Pseudomonas putida Uncharacterized protein (PP_1788)

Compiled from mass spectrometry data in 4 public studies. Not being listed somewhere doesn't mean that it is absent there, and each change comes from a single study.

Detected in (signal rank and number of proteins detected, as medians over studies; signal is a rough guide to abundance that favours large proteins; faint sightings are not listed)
- cultured cells: no. 1200 of 2600 (3 studies, 1200 to 1800)

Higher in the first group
- 50 uM PQQ vs DMSO, start-phase culture [Pseudomonas putida KT2440 cells]: 1.5-fold (n=4)

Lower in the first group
- 30 mM NaF vs no NaF in PP_3125 deletion [Pseudomonas putida KT2440 cells in early exponential growth]: 1.9-fold (n=3)
- 0.2 mM NaF vs no NaF in crcB deletion [Pseudomonas putida KT2440 cells in early exponential growth]: 2.4-fold (n=3)

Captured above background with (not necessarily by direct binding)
- PQQ8 probe vs native PQQ [Pseudomonas putida KT2440 cells labeled in situ and enriched on streptavidin]: 2.1-fold (n=4)
- PQQ2 probe vs native PQQ [Pseudomonas putida KT2440 cells labeled in situ and enriched on streptavidin]: 3.2-fold (n=4)
- PQQ4 probe vs native PQQ [Pseudomonas putida KT2440 cells labeled in situ and enriched on streptavidin]: 2.8-fold (n=4)